# PACSIN1 (Protein kinase C and casein kinase substrate in neurons protein 1), Homo sapiens

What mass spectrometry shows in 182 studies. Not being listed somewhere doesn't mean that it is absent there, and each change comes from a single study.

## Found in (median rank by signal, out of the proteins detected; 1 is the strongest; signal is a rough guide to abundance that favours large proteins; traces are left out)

dorsolateral prefrontal cortex | no. 57 of 2800 (1 study)
perirhinal cortex | no. 93 of 4900 (1 study)
cerebral cortex | no. 110 of 5500 (5 studies, 73 to 230)
prefrontal cortex | no. 67 of 1600 (3 studies, 37 to 82)
hippocampus | no. 110 of 4100 (4 studies, 51 to 180)
temporal cortex | no. 130 of 4800 (2 studies, 120 to 130)
frontal cortex | no. 110 of 3500 (6 studies, 55 to 200)
premotor cortex | no. 110 of 3700 (1 study)
entorhinal cortex | no. 150 of 4800 (1 study)
motor cortex | no. 140 of 3000 (1 study)
CA1 region of hippocampus | no. 180 of 5300 (1 study)
temporal lobe | no. 150 of 3800 (1 study)
occipital cortex | no. 180 of 3800 (1 study)
amygdala | no. 120 of 1700 (1 study)
brain | no. 200 of 4300 (6 studies, 100 to 980)
myotubes | no. 150 of 2500 (1 study)
parietal cortex | no. 190 of 3700 (1 study)
neural retina | no. 89 of 810 (1 study)
middle temporal gyrus | no. 190 of 3200 (1 study)
cerebellum | no. 260 of 3700 (5 studies, 140 to 510)
sensorimotor cortex | no. 260 of 3200 (1 study)
substantia nigra | no. 300 of 3200 (4 studies, 240 to 370)
NCI-H929 cells | no. 490 of 8500 (1 study)
meninges | no. 280 of 2400 (1 study)
dentate gyrus | no. 440 of 4900 (1 study)
olfactory bulb | no. 350 of 3000 (2 studies, 200 to 510)
Purkinje cells | no. 400 of 3400 (1 study)
cerebellar cortex | no. 280 of 1500 (1 study)
OV231 cells | no. 670 of 7200 (1 study)
white matter | no. 390 of 2000 (6 studies, 120 to 570)
OVCAR-3 cells | no. 770 of 7300 (1 study)
retina | no. 620 of 4100 (2 studies, 180 to 1100)
brainstem | no. 640 of 4000 (1 study)
glioblastoma tumor | no. 620 of 3100 (1 study)
medulla oblongata | no. 610 of 2900 (1 study)
Ramos cells | no. 860 of 5500 (4 studies, 360 to 1100)
RPMI-8226 cells | no. 850 of 4900 (3 studies, 470 to 2300)
SEM cells | no. 1400 of 8100 (1 study)
brain parenchyma | no. 380 of 570 (1 study)
hippocampal graft (Homo sapiens with Mus musculus) | no. 1400 of 7600 (1 study)
melanoma | no. 1600 of 7300 (1 study)
NCI-H292 cells | no. 1400 of 6000 (1 study)
high-grade glioma | no. 1100 of 3500 (2 studies, 960 to 1200)
AMO-1 cells | no. 1200 of 3900 (2 studies, 880 to 1500)
BT-20 cells | no. 1800 of 8100 (1 study)
testis | no. 940 of 2000 (1 study)
colorectal cancer organoids | no. 1700 of 6400 (1 study)
VCaP cells | no. 2000 of 6300 (2 studies, 1100 to 2900)
iPSC-derived cortical neurons | no. 1800 of 4600 (1 study)
KCNR cells | no. 2500 of 8700 (1 study)
RC-K8 cells | no. 2500 of 7800 (1 study)
prostate cancer cells | no. 2800 of 9600 (1 study)
cortical organoids | no. 2200 of 6100 (1 study)
MCF7 and T47D cells | no. 2500 of 7400 (1 study)
glioblastoma | no. 2000 of 4300 (4 studies, 240 to 6400)
T47D cells | no. 2300 of 5200 (4 studies, 1800 to 3700)
Ishikawa cells | no. 2600 of 6800 (1 study)
OV81.2 cells | no. 2700 of 7200 (1 study)
embryonic stem cells | no. 2800 of 7100 (2 studies, 2400 to 3200)
MAST109 cells | no. 3200 of 8700 (1 study)
cerebral organoids | no. 2800 of 6500 (4 studies, 1700 to 4300)
JJN-3 cells | no. 3300 of 8400 (1 study)
prostate tumor orthograft (Homo sapiens with Mus musculus) | no. 2000 of 3000 (1 study)
pheochromocytoma cells | no. 2300 of 3600 (1 study)
exocrine pancreas parenchyma | no. 3000 of 5900 (1 study)
MM.1S cells | no. 3100 of 6100 (6 studies, 1300 to 3600)
MDA-MB-468 cells | no. 3800 of 8800 (2 studies, 2800 to 4800)
HCC1937 cells | no. 2600 of 4100 (1 study)
myocardium | no. 3200 of 6000 (1 study)
tonsil | no. 3000 of 5000 (1 study)
right atrium | no. 3000 of 5200 (1 study)
interventricular septum | no. 3100 of 5400 (1 study)
LNCaP AI cells | no. 3600 of 6700 (1 study)
Mast97 cells | no. 4200 of 8700 (1 study)
MCF-7 cells | no. 3900 of 7300 (8 studies, middle half 3300 to 4400)
lung | no. 4300 of 8800 (1 study)
pancreatic stroma | no. 3400 of 5300 (1 study)
left ventricle | no. 3700 of 6200 (3 studies, 3300 to 3700)
iPSC-derived cardiomyocytes | no. 5000 of 11000 (1 study)
MFM223 and MDA-MB-231 cells | no. 4000 of 6900 (1 study)
iPSC-derived retinal pigment epithelium | no. 4400 of 7600 (1 study)
trophectoderm-like cells | no. 4800 of 8600 (1 study)
embryoid bodies | no. 5100 of 9500 (1 study)
SH-SY5Y cells | no. 4700 of 8100 (2 studies, 4500 to 4800)
medulloblastoma | no. 4700 of 8200 (1 study)
induced pluripotent stem cells | no. 4700 of 7900 (4 studies, 4100 to 5200)
medulloblastoma tumor | no. 4800 of 8300 (1 study)
peripheral blood mononuclear cells | no. 4400 of 6500 (2 studies, 4300 to 4600)
mammary xenograft tumor (Homo sapiens with Mus musculus) | no. 5000 of 8100 (1 study)
BT-549 cells | no. 4700 of 7000 (1 study)
HCT116 cells | no. 4600 of 6700 (3 studies, 4600 to 6200)
MDA-MB-231 cells | no. 4800 of 7000 (1 study)
retinal pigment epithelium | no. 4900 of 7100 (1 study)
COR-L24 cells | no. 5500 of 8500 (1 study)
cultured cancer cells | no. 5600 of 8300 (1 study)
TT cells | no. 5600 of 8100 (1 study)
A375 cells | no. 6000 of 9000 (1 study)
KYSE-270 cells | no. 5800 of 8300 (1 study)
LNCaP cells | no. 6000 of 8800 (1 study)
D283 Med cells | no. 6600 of 9600 (1 study)

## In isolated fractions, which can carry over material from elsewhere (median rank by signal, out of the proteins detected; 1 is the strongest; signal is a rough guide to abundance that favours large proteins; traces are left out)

hippocampus, RIPA buffer extract | no. 35 of 4200 (1 study)
brain, total lysate | no. 30 of 1100 (1 study)
white matter, extracellular vesicles | no. 89 of 3500 (1 study)
frontal cortex, aggregate-depleted supernatant | no. 62 of 1500 (1 study)
cerebral cortex, synaptoneurosomes | no. 120 of 5400 (1 study)
hippocampus, lysis buffer extract | no. 120 of 4300 (1 study)
brain, extracellular vesicles | no. 110 of 2400 (2 studies, 65 to 160)
retina, RIPA buffer extract | no. 160 of 4600 (1 study)
retina, lysis buffer extract | no. 170 of 4400 (1 study)
Brodmann area 39 cortex, sarkosyl-insoluble fraction | no. 91 of 1200 (1 study)
frontal cortex, high-speed pellet | no. 90 of 1100 (1 study)
cerebral cortex, synaptosomes | no. 87 of 840 (1 study)
brain, extracellular matrix | no. 120 of 1200 (1 study)
prefrontal cortex, extracellular vesicles | no. 150 of 820 (1 study)
angular gyrus, sarkosyl-insoluble fraction | no. 470 of 7500 (1 study)
angular gyrus, Sarkosyl-soluble fraction | no. 360 of 4000 (1 study)
brain, sarkosyl-insoluble fraction | no. 300 of 2500 (1 study)
T-47D cells, extracellular vesicles | no. 170 of 690 (1 study)
caudate nucleus, extracellular vesicles | no. 190 of 840 (1 study)
hippocampus, extracellular vesicles | no. 220 of 870 (1 study)
subventricular zone, extracellular matrix | no. 200 of 700 (1 study)
substantia nigra, neuromelanin granules | no. 350 of 1800 (1 study)
cingulate gyrus, sarkosyl-insoluble fraction | no. 290 of 1100 (1 study)
frontal cortex, extracellular matrix | no. 270 of 900 (1 study)
spinal cord, synaptoneurosomes | no. 670 of 5500 (1 study)
prefrontal cortex, large extracellular vesicles | no. 290 of 1100 (1 study)
frontal cortex, sarkosyl-insoluble fraction | no. 340 of 1400 (2 studies, 53 to 640)
brain white matter, myelin | no. 640 of 4600 (1 study)
substantia nigra pars compacta, neuromelanin granules | no. 340 of 1200 (1 study)
cerebral cortex, microvessels | no. 870 of 6100 (1 study)
middle frontal gyrus, membranes | no. 480 of 1700 (1 study)

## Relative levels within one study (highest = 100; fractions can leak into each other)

prostate cancer cell lines 100, pancreas cancer cell lines 13, esophagus cancer cell lines 11, lung cancer cell lines 9, down to upper aerodigestive tract cancer cell lines 5
LCC2 cells 100, MCF7 cells 91, SK-BR-3 cells 65, HCC1937 cells 56, down to HCC1569 cells 22
T47D cells 100, BT-20 cells 38, MCF7 cells 35, HCC1143 cells 35, down to SUM149PT cells 14
MDA-MB-468 cells 100, HCC1937 cells 84, HCC2157 cells 79, HCC1599 cells 61, down to MDA-MB-453 cells 23
CCRF-SB cells 100, SUP-B15 cells 79, KOPN-8 cells 74, NALL-1 cells 57, down to Kasumi-9 cells 5
MCF7 cells 100, Jurkat cells 18, K562 cells 16

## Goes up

human BT474 breast cancer cells | 20 µM E2 vs untreated | 3.4× (n=4)
10-week cortical organoids differentiated from human induced pluripotent stem cells vs human induced pluripotent stem cells (UCLiOO017-A-1 line) | cortical organoids (IDMA medium) vs undifferentiated iPSCs | 7.1× (n=3)
10-week cortical organoids differentiated from human induced pluripotent stem cells vs human induced pluripotent stem cells (UCLiOO017-A-1 line) | cortical organoids (BrainPhys medium) vs undifferentiated iPSCs | 9.1× (n=3)
kidney organoids differentiated from human induced pluripotent stem cells | day 34 vs day 22 of differentiation | 3.1× (n=3)
human LNCaP cells grown in charcoal-stripped serum medium | 10 nM R1881 vs ethanol vehicle | 1.6× (n=3)
early-stage non-small cell lung cancer tumours | large cell neuroendocrine carcinoma vs adenocarcinoma | 1.6× (n=10)
human MCF7 breast cancer cells | tamoxifen-resistant (TAMR) vs parental, both serum-starved and unstimulated | 4.8× (n=3)
human MCF7 breast cancer cells | tamoxifen-resistant (TAMR) cells with 4-hydroxytamoxifen vs parental cells in normal medium | 4.2× (n=3)
primary human myotubes differentiated in culture from skeletal muscle myoblasts in serum-free medium | IGF1 supplementation vs none, day 5 of differentiation | 4.1× (n=4)
primary human myotubes differentiated in culture from skeletal muscle myoblasts in serum-free medium | IGF1 supplementation vs none, day 7 of differentiation | 4× (n=4)
primary human myotubes differentiated in culture from skeletal muscle myoblasts in serum-free medium | IGF1 supplementation vs none, day 8 of differentiation | 4.4× (n=4)
primary human myotubes differentiated in culture from skeletal muscle myoblasts in serum-free medium | IGF1 supplementation vs none, day 9 of differentiation | 4.9× (n=4); this study has 2 more such comparisons
human OCI-Ly8 diffuse large B cell lymphoma cells | DOT1L inhibitor plus EZH2 inhibitor vs DMSO | 2.3× (n=4)
intact dorsal forebrain-enriched telencephalic organoids grown from human H9 embryonic stem cells | day 60 vs day 40 | 1.3× (n=3)
intact dorsal forebrain-enriched telencephalic organoids grown from human H9 embryonic stem cells | day 90 vs day 60 | 1.7× (n=3)
human VCaP prostate cancer cells after 2 days in hormone-deprived medium | 1 nM R1881 for 14 h vs DMSO | 2.1× (n=3)
human VCaP prostate cancer cells after 2 days in hormone-deprived medium | 1 nM R1881 for 28 h vs DMSO | 2.1× (n=3)

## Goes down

surgically resected breast tissue from patients with triple-negative breast cancer | triple-negative breast tumor vs matched adjacent non-tumor tissue | 1.7× (n=9)
brain microvessels isolated from post-mortem human cortex | development group (neonates and infants) vs children and adults | 5.3× (n=10)
human H460 lung cancer cells | TM9SF2 knockdown vs non-targeting shRNA control | 2× (n=3)
human HCT116 cells with auxin-inducible degron-tagged UPF1 | auxin-induced UPF1 depletion (24 h) vs DMSO | 1.9× (n=4)
human Flp-In T-REx HEK293 cells inducibly expressing V5-FLAG-tagged GCase or empty vector | E326K GCase overexpression vs empty vector | 1.9× (n=2)
induced hepatocytes differentiated from human iPSCs in culture vs human induced pluripotent stem cells | induced hepatocytes vs iPSCs, both control | quantified only in iPSC control (n=5)
H9 human embryonic stem cells differentiating into induced neurons by NGN2 induction | day 1 vs day 0 of neuronal differentiation | 1.3× (n=2)
H9 human embryonic stem cells differentiating into induced neurons by NGN2 induction | day 2 vs day 0 of neuronal differentiation | 1.7× (n=2)
H9 human embryonic stem cells differentiating into induced neurons by NGN2 induction | day 4 vs day 0 of neuronal differentiation | 3.2× (n=2)
H9 human embryonic stem cells differentiating into induced neurons by NGN2 induction | day 6 vs day 0 of neuronal differentiation | 6.3× (n=2); this study has 3 more such comparisons
human iPSC-derived cells carrying doxycycline-inducible NGN2, cultured feeder-free | day 14 of neuronal induction vs undifferentiated iPSCs | quantified only in iPSC (n=3)
human induced pluripotent stem cells differentiated into keratinocytes in culture | day 17 of differentiation vs day 0 | 2.9× (n=5)
human KOLF2.1J iPSCs differentiated into neurons in culture | day 3 of neuronal differentiation vs undifferentiated iPSCs | quantified only in day 0 (n=5)
human Ff-I01 iPSCs differentiated into hepatocyte-like cells in 2D culture | day 13 of differentiation vs day 0 iPSCs | 2.9× (n=3)
human Ff-I01 iPSCs differentiated into hepatocyte-like cells in 2D culture | day 21 of differentiation vs day 0 iPSCs | 12× (n=3)
human OCI-Ly18 diffuse large B cell lymphoma cells | DOT1L inhibitor plus EZH2 inhibitor vs DMSO | 3.3× (n=4)
human induced pluripotent stem cell-derived retinal pigment epithelium monolayers | 48 h after enzymatic dissociation vs undissociated monolayer | 1.3× (n=3)
human naive pluripotent stem cells differentiated in 2D culture toward trophectoderm | 2% DMSO vs N2B27 medium without DMSO | 1.5×

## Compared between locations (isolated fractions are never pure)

extracellular vesicles isolated by density gradient from postmortem brain tissue of individuals with Alzheimer's disease | density fraction 4 (endo-lysosomal-enriched EVs) vs fraction 1 (plasma membrane-enriched EVs) | 1.5× lower (n=8)
extracellular vesicles isolated by density gradient from postmortem brain tissue of individuals with Alzheimer's disease | density fraction 7 (mitochondria-enriched EVs) vs fraction 4 (endo-lysosomal-enriched EVs) | 1.9× lower (n=8)
extracellular vesicles isolated by density gradient from postmortem brain tissue of individuals with Alzheimer's disease | density fraction 8 vs fraction 1 | 3.6× lower (n=5)
Homo sapiens CD4+ T cells | nucleus vs cytosol, resting cells | 3.1× lower (n=3)
Homo sapiens CD4+ T cells | membrane/organelle fraction vs cytosol, resting cells | 2.4× lower (n=3)
cortical brain tissue of healthy adult humans | isolated cerebral vessels vs bulk cortical tissue | 11× lower (n=4)
Homo sapiens | PC3 vs 22RV1 cells, both vehicle controls in full medium | quantified only in 22RV1 control (n=2)
laser-microdissected formalin-fixed post-mortem human brain tissue | white matter vs cortex in control brain | 1.8× lower (n=3)

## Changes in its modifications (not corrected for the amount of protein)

S346 phosphorylation (Q9BY11): human MIA PaCa-2 pancreatic cancer cells | MRTX1257 (24 h) vs DMSO | 1.4× higher (n=4)
T184 phosphorylation (Q9BY11): human pluripotent stem cells differentiating into cerebral organoids | 4 days vs 0 min of differentiation | 3.3× lower (n=4)
T184 phosphorylation (Q9BY11): human pluripotent stem cells differentiating into cerebral organoids | 8 days vs 0 min of differentiation | 2.9× lower (n=4)